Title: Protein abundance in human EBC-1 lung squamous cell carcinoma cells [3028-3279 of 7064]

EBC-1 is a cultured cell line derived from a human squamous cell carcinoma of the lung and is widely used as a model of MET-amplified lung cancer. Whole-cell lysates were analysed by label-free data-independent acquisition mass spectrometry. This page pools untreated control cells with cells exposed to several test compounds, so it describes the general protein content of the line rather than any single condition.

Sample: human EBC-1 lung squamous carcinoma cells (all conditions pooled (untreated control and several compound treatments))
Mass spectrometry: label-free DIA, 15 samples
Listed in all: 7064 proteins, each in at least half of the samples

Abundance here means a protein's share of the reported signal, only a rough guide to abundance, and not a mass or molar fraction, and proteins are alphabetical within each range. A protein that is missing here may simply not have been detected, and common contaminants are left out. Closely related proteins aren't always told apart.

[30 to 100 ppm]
ABCC1 – Multidrug resistance-associated protein 1 [P33527]
ABCD3 – ATP-binding cassette sub-family D member 3 [P28288]
ACSL5 – Long-chain-fatty-acid--CoA ligase 5 [Q9ULC5]
ACTG2 – Actin, gamma-enteric smooth muscle [P63267]
ACY1 – Aminoacylase-1 [Q03154]
ADSL – Adenylosuccinate lyase [P30566]
AFG2A – ATPase family gene 2 protein homolog A [Q8NB90]
AK6 – Adenylate kinase isoenzyme 6 [Q9Y3D8]
AKR1B10 – Aldo-keto reductase family 1 member B10 [O60218]
ALKBH4 – Alpha-ketoglutarate-dependent dioxygenase alkB homolog 4 [Q9NXW9]
ALKBH5 – RNA demethylase ALKBH5 [Q6P6C2]
AMDHD2 – N-acetylglucosamine-6-phosphate deacetylase [Q9Y303]
ARFGEF1 – Brefeldin A-inhibited guanine nucleotide-exchange protein 1 [Q9Y6D6]
ARHGAP45 – Rho GTPase-activating protein 45 [Q92619]
ARMT1 – Damage-control phosphatase ARMT1 [Q9H993]
ATG3 – Ubiquitin-like-conjugating enzyme ATG3 [Q9NT62]
ATG4B – Cysteine protease ATG4B [Q9Y4P1]
B4GALT1 – Beta-1,4-galactosyltransferase 1 [P15291]
BCKDHA – 2-oxoisovalerate dehydrogenase subunit alpha, mitochondrial [P12694]
BDH2 – Dehydrogenase/reductase SDR family member 6 [Q9BUT1]
BIN1 – Myc box-dependent-interacting protein 1 [O00499]
BNIP1 – Vesicle transport protein SEC20 [Q12981]
BUD23 – 18S rRNA (guanine-N(7))-methyltransferase [O43709]
CCDC137 – Coiled-coil domain-containing protein 137 [Q6PK04]
CCDC90B – Coiled-coil domain-containing protein 90B, mitochondrial [Q9GZT6]
CDCA5 – Sororin [Q96FF9]
CDCA8 – Borealin [Q53HL2]
CDKN2AIP – CDKN2A-interacting protein [Q9NXV6]
CDS2 – Phosphatidate cytidylyltransferase 2 [O95674]
CEBPZ – CCAAT/enhancer-binding protein zeta [Q03701]
CEP170 – Centrosomal protein of 170 kDa [Q5SW79]
CHAMP1 – Chromosome alignment-maintaining phosphoprotein 1 [Q96JM3]
CHCHD6 – MICOS complex subunit MIC25 [Q9BRQ6]
CLPTM1 – Putative lipid scramblase CLPTM1 [O96005]
CMSS1 – Protein CMSS1 [Q9BQ75]
CNOT10 – CCR4-NOT transcription complex subunit 10 [Q9H9A5]
CNOT11 – CCR4-NOT transcription complex subunit 11 [Q9UKZ1]
CNOT3 – CCR4-NOT transcription complex subunit 3 [O75175]
CNPY3 – Protein canopy homolog 3 [Q9BT09]
COA6 – Cytochrome c oxidase assembly factor 6 homolog [Q5JTJ3]
COG8 – Conserved oligomeric Golgi complex subunit 8 [Q96MW5]
COPG2 – Coatomer subunit gamma-2 [Q9UBF2]
CPSF1 – Cleavage and polyadenylation specificity factor subunit 1 [Q10570]
CRNKL1 – Crooked neck-like protein 1 [Q9BZJ0]
CSNK1D – Casein kinase I isoform delta [P48730]
CTCF – Transcriptional repressor CTCF [P49711]
CTR9 – RNA polymerase-associated protein CTR9 homolog [Q6PD62]
CTTNBP2NL – CTTNBP2 N-terminal-like protein [Q9P2B4]
CUTC – Copper homeostasis protein cutC homolog [Q9NTM9]
CWF19L1 – CWF19-like protein 1 [Q69YN2]
DARS2 – Aspartate--tRNA ligase, mitochondrial [Q6PI48]
DBR1 – Lariat debranching enzyme [Q9UK59]
DCAKD – Dephospho-CoA kinase domain-containing protein [Q8WVC6]
DCUN1D1 – DCN1-like protein 1 [Q96GG9]
DHX16 – Pre-mRNA-splicing factor ATP-dependent RNA helicase DHX16 [O60231]
DHX30 – ATP-dependent RNA helicase DHX30 [Q7L2E3]
DHX38 – Pre-mRNA-splicing factor ATP-dependent RNA helicase PRP16 [Q92620]
DIP2B – Disco-interacting protein 2 homolog B [Q9P265]
DKFZp686M21196 – Ladinin-1 [Q63HQ8]
DNAJA3 – DnaJ homolog subfamily A member 3, mitochondrial [Q96EY1]
DNAJC11 – DnaJ homolog subfamily C member 11 [Q9NVH1]
DNAJC5 – DnaJ homolog subfamily C member 5 [Q9H3Z4]
DPCD – Protein DPCD [Q9BVM2]
DST – Dystonin [Q03001]
DUS2 – tRNA-dihydrouridine(20) synthase [NAD(P)+]-like [Q9NX74]
DUSP23 – Dual specificity protein phosphatase 23 [Q9BVJ7]
DYNLT1 – Dynein light chain Tctex-type 1 [P63172]
EARS2 – Nondiscriminating glutamyl-tRNA synthetase EARS2, mitochondrial [Q5JPH6]
EIF1AD – Probable RNA-binding protein EIF1AD [Q8N9N8]
ELF1 – ETS-related transcription factor Elf-1 [P32519]
ELOF1 – Transcription elongation factor 1 homolog [P60002]
ELOVL5 – Very long chain fatty acid elongase 5 [Q9NYP7]
EMC6 – ER membrane protein complex subunit 6 [Q9BV81]
EPHB4 – Ephrin type-B receptor 4 [P54760]
EPS15 – Epidermal growth factor receptor substrate 15 [P42566]
ERAP2 – Endoplasmic reticulum aminopeptidase 2 [Q6P179]
ESPN – Espin [B1AK53]
EXOC3 – Exocyst complex component 3 [O60645]
EXOSC5 – Exosome complex component RRP46 [Q9NQT4]
EXOSC8 – Exosome complex component RRP43 [Q96B26]
FADS1 – Acyl-CoA (8-3)-desaturase [O60427]
FAM83H – Protein FAM83H [Q6ZRV2]
FAR1 – Fatty acyl-CoA reductase 1 [Q8WVX9]
FASTKD2 – FAST kinase domain-containing protein 2, mitochondrial [Q9NYY8]
FDX2 – Ferredoxin-2, mitochondrial [Q6P4F2]
FKBP10 – Peptidyl-prolyl cis-trans isomerase FKBP10 [Q96AY3]
FKBP8 – Peptidyl-prolyl cis-trans isomerase FKBP8 [Q14318]
FOXK2 – Forkhead box protein K2 [Q01167]
FXYD3 – FXYD domain-containing ion transport regulator 3 [Q14802]
GBP2 – Guanylate-binding protein 2 [P32456]
GFER – FAD-linked sulfhydryl oxidase ALR [P55789]
GINS2 – DNA replication complex GINS protein PSF2 [Q9Y248]
GLB1 – Beta-galactosidase [P16278]
GLRX – Glutaredoxin-1 [P35754]
GMPPA – Mannose-1-phosphate guanylyltransferase regulatory subunit alpha [Q96IJ6]
GNA11 – Guanine nucleotide-binding protein subunit alpha-11 [P29992]
GOSR1 – Golgi SNAP receptor complex member 1 [O95249]
GPATCH1 – G patch domain-containing protein 1 [Q9BRR8]
GPR107 – Protein GPR107 [Q5VW38]
GTF2E1 – General transcription factor IIE subunit 1 [P29083]
GTF2E2 – Transcription initiation factor IIE subunit beta [P29084]
HACD2 – Very-long-chain (3R)-3-hydroxyacyl-CoA dehydratase 2 [Q6Y1H2]
HARS2 – Histidine--tRNA ligase, mitochondrial [P49590]
HERC4 – Probable E3 ubiquitin-protein ligase HERC4 [Q5GLZ8]
HGH1 – Protein HGH1 homolog [Q9BTY7]
HLA-DRB1 – HLA class II histocompatibility antigen, DRB1 beta chain [P01911]
IDH3G – Isocitrate dehydrogenase [NAD] subunit gamma, mitochondrial [P51553]
IMP3 – U3 small nucleolar ribonucleoprotein protein IMP3 [Q9NV31]
IRF2BP1 – Interferon regulatory factor 2-binding protein 1 [Q8IU81]
ISOC2 – Isochorismatase domain-containing protein 2 [Q96AB3]
KIF11 – Kinesin-like protein KIF11 [P52732]
KIF4A – Chromosome-associated kinesin KIF4A [O95239]
KLC1 – Kinesin light chain 1 [Q07866]
KLC4 – Kinesin light chain 4 [Q9NSK0]
LARP4 – La-related protein 4 [Q71RC2]
LIAT1 – Protein LIAT1 [Q6ZQX7]
LLGL2 – LLGL scribble cell polarity complex component 2 [Q6P1M3]
LMF2 – Lipase maturation factor 2 [Q9BU23]
LNPK – Endoplasmic reticulum junction formation protein lunapark [Q9C0E8]
LRATD2 – Protein LRATD2 [Q96KN1]
LYPLAL1 – Lysophospholipase-like protein 1 [Q5VWZ2]
MAP2 – Microtubule-associated protein 2 [P11137]
MAP7D1 – MAP7 domain-containing protein 1 [Q3KQU3]
MAPKAPK3 – MAP kinase-activated protein kinase 3 [Q16644]
MED30 – Mediator of RNA polymerase II transcription subunit 30 [Q96HR3]
MED8 – Mediator of RNA polymerase II transcription subunit 8 [Q96G25]
MINPP1 – Multiple inositol polyphosphate phosphatase 1 [Q9UNW1]
MPHOSPH6 – M-phase phosphoprotein 6 [Q99547]
MPLKIP – M-phase-specific PLK1-interacting protein [Q8TAP9]
MPRIP – Myosin phosphatase Rho-interacting protein [Q6WCQ1]
MPZL1 – Myelin protein zero-like protein 1 [O95297]
MRGBP – MRG/MORF4L-binding protein [Q9NV56]
MRPL21 – Large ribosomal subunit protein bL21m [Q7Z2W9]
MRPL34 – Large ribosomal subunit protein bL34m [Q9BQ48]
MRPS10 – Small ribosomal subunit protein uS10m [P82664]
MRPS11 – Small ribosomal subunit protein uS11m [P82912]
MT-ND1 – NADH-ubiquinone oxidoreductase chain 1 [P03886]
MTIF2 – Translation initiation factor IF-2, mitochondrial [P46199]
NBN – Nibrin [O60934]
NCAPD3 – Condensin-2 complex subunit D3 [P42695]
NDUFAF2 – NADH dehydrogenase [ubiquinone] 1 alpha subcomplex assembly factor 2 [Q8N183]
NDUFS7 – NADH dehydrogenase [ubiquinone] iron-sulfur protein 7, mitochondrial [O75251]
NECAP1 – Adaptin ear-binding coat-associated protein 1 [Q8NC96]
NHERF2 – Na(+)/H(+) exchange regulatory cofactor NHE-RF2 [Q15599]
NHSL1 – NHS-like protein 1 [Q5SYE7]
NME3 – Nucleoside diphosphate kinase 3 [Q13232]
NME7 – Nucleoside diphosphate kinase homolog 7 [Q9Y5B8]
NMNAT1 – Nicotinamide/nicotinic acid mononucleotide adenylyltransferase 1 [Q9HAN9]
NPTN – Neuroplastin [Q9Y639]
NUBP1 – Cytosolic Fe-S cluster assembly factor NUBP1 [P53384]
NUDT3 – Diphosphoinositol polyphosphate phosphohydrolase 1 [O95989]
NUDT4 – Diphosphoinositol polyphosphate phosphohydrolase 2 [Q9NZJ9]
NUP88 – Nuclear pore complex protein Nup88 [Q99567]
OCRL – Inositol polyphosphate 5-phosphatase OCRL [Q01968]
OSGEP – tRNA N6-adenosine threonylcarbamoyltransferase [Q9NPF4]
OTUD6B – Deubiquitinase OTUD6B [Q8N6M0]
PAK1IP1 – p21-activated protein kinase-interacting protein 1 [Q9NWT1]
PCM1 – Pericentriolar material 1 protein [Q15154]
PEX14 – Peroxisomal membrane protein PEX14 [O75381]
PHIP – PH-interacting protein [Q8WWQ0]
PLAU – Urokinase-type plasminogen activator [P00749]
PLCH2 – 1-phosphatidylinositol 4,5-bisphosphate phosphodiesterase eta-2 [O75038]
PMS2 – Mismatch repair endonuclease PMS2 [P54278]
PMVK – Phosphomevalonate kinase [Q15126]
POGK – Pogo transposable element with KRAB domain [Q9P215]
PPIL4 – Peptidyl-prolyl cis-trans isomerase-like 4 [Q8WUA2]
PPP6R1 – Serine/threonine-protein phosphatase 6 regulatory subunit 1 [Q9UPN7]
PPWD1 – Peptidylprolyl isomerase domain and WD repeat-containing protein 1 [Q96BP3]
PRIM1 – DNA primase small subunit [P49642]
PRPSAP1 – Phosphoribosyl pyrophosphate synthase-associated protein 1 [Q14558]
PRRC2B – Protein PRRC2B [Q5JSZ5]
PTDSS2 – Phosphatidylserine synthase 2 [Q9BVG9]
PTPN23 – Tyrosine-protein phosphatase non-receptor type 23 [Q9H3S7]
PTRH1 – Peptidyl-tRNA hydrolase [Q86Y79]
PWP2 – Periodic tryptophan protein 2 homolog [Q15269]
RABEP2 – Rab GTPase-binding effector protein 2 [Q9H5N1]
RAF1 – RAF proto-oncogene serine/threonine-protein kinase [P04049]
RANBP9 – Ran-binding protein 9 [Q96S59]
RAP1GDS1 – Rap1 GTPase-GDP dissociation stimulator 1 [P52306]
RBBP5 – Retinoblastoma-binding protein 5 [Q15291]
RBM7 – RNA-binding protein 7 [Q9Y580]
RBMS1 – RNA-binding motif, single-stranded-interacting protein 1 [P29558]
RDH13 – Retinol dehydrogenase 13 [Q8NBN7]
RHOT2 – Mitochondrial Rho GTPase 2 [Q8IXI1]
RMDN3 – Regulator of microtubule dynamics protein 3 [Q96TC7]
ROMO1 – Reactive oxygen species modulator 1 [P60602]
RPF2 – Ribosome production factor 2 homolog [Q9H7B2]
RPL7L1 – Ribosomal protein uL30-like [Q6DKI1]
RUNX1 – Runt-related transcription factor 1 [Q01196]
RWDD1 – RWD domain-containing protein 1 [Q9H446]
SAMD9 – Sterile alpha motif domain-containing protein 9 [Q5K651]
SAP130 – Histone deacetylase complex subunit SAP130 [Q9H0E3]
SCAMP3 – Secretory carrier-associated membrane protein 3 [O14828]
SCPEP1 – Retinoid-inducible serine carboxypeptidase [Q9HB40]
SDC1 – Syndecan-1 [P18827]
SDF2 – Stromal cell-derived factor 2 [Q99470]
SERPINB6 – Serpin B6 [P35237]
SHARPIN – Sharpin [Q9H0F6]
SKIC2 – Superkiller complex protein 2 [Q15477]
SLC39A7 – Zinc transporter SLC39A7 [Q92504]
SMC6 – Structural maintenance of chromosomes protein 6 [Q96SB8]
SMNDC1 – Survival of motor neuron-related-splicing factor 30 [O75940]
SNAP23 – Synaptosomal-associated protein 23 [O00161]
SPATA33 – Spermatogenesis-associated protein 33 [Q96N06]
SPG11 – Spatacsin [Q96JI7]
SPIN1 – Spindlin-1 [Q9Y657]
STAG2 – Cohesin subunit SA-2 [Q8N3U4]
STARD7 – StAR-related lipid transfer protein 7, mitochondrial [Q9NQZ5]
STAT2 – Signal transducer and activator of transcription 2 [P52630]
STEAP2 – Metalloreductase STEAP2 [Q8NFT2]
STK17A – Serine/threonine-protein kinase 17A [Q9UEE5]
STXBP2 – Syntaxin-binding protein 2 [Q15833]
SUGP2 – SURP and G-patch domain-containing protein 2 [Q8IX01]
SVIL – Supervillin [O95425]
SYAP1 – Synapse-associated protein 1 [Q96A49]
TBCEL – Tubulin-specific chaperone cofactor E-like protein [Q5QJ74]
TCEAL4 – Transcription elongation factor A protein-like 4 [Q96EI5]
TCF25 – Ribosome quality control complex subunit TCF25 [Q9BQ70]
TEX10 – Testis-expressed protein 10 [Q9NXF1]
THBS1 – Thrombospondin-1 [P07996]
TIMMDC1 – Complex I assembly factor TIMMDC1, mitochondrial [Q9NPL8]
TLE3 – Transducin-like enhancer protein 3 [Q04726]
TMEM230 – Transmembrane protein 230 [Q96A57]
TMEM245 – Transmembrane protein 245 [Q9H330]
TMEM263 – Transmembrane protein 263 [Q8WUH6]
TPD52L1 – Tumor protein D53 [Q16890]
TPP2 – Tripeptidyl-peptidase 2 [P29144]
TRAF2 – TNF receptor-associated factor 2 [Q12933]
TRAPPC6B – Trafficking protein particle complex subunit 6B [Q86SZ2]
TRAPPC8 – Trafficking protein particle complex subunit 8 [Q9Y2L5]
TRMT5 – tRNA (guanine(37)-N(1))-methyltransferase [Q32P41]
TTC27 – Tetratricopeptide repeat protein 27 [Q6P3X3]
TUBG1 – Tubulin gamma-1 chain [P23258]
USP15 – Ubiquitin carboxyl-terminal hydrolase 15 [Q9Y4E8]
USP24 – Ubiquitin carboxyl-terminal hydrolase 24 [Q9UPU5]
USP9X – Ubiquitin carboxyl-terminal hydrolase 9X [Q93008]
UTP11 – Probable U3 small nucleolar RNA-associated protein 11 [Q9Y3A2]
UTP25 – U3 small nucleolar RNA-associated protein 25 homolog [Q68CQ4]
UTP4 – U3 small nucleolar RNA-associated protein 4 homolog [Q969X6]
VMA12 – Vacuolar ATPase assembly protein VMA12 [Q8N511]
VPS25 – Vacuolar protein-sorting-associated protein 25 [Q9BRG1]
VPS28 – Vacuolar protein sorting-associated protein 28 homolog [Q9UK41]
WAPL – Wings apart-like protein homolog [Q7Z5K2]
WDHD1 – WD repeat and HMG-box DNA-binding protein 1 [O75717]
WDR33 – pre-mRNA 3' end processing protein WDR33 [Q9C0J8]
WDR36 – WD repeat-containing protein 36 [Q8NI36]
WWC1 – Protein KIBRA [Q8IX03]
XPO5 – Exportin-5 [Q9HAV4]
ZDHHC5 – Palmitoyltransferase ZDHHC5 [Q9C0B5]
ZMIZ2 – Zinc finger MIZ domain-containing protein 2 [Q8NF64]
ZNF622 – Cytoplasmic 60S subunit biogenesis factor ZNF622 [Q969S3]
ZNF638 – Zinc finger protein 638 [Q14966]